**Lrpap1 (Alpha-2-macroglobulin receptor-associated protein isoform X1), Mesocricetus auratus [A0A1U7Q9P6]**

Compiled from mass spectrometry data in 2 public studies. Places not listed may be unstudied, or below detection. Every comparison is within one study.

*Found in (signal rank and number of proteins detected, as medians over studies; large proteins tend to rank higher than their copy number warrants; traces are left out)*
  BHK-21 cells	#480 of 7000 (1 study)
  inferior colliculus	#2700 of 5000 (1 study)

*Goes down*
  hamster BHK-21 fibroblast cells; 4 °C cold exposure vs 37 °C: 1.5x (n=4)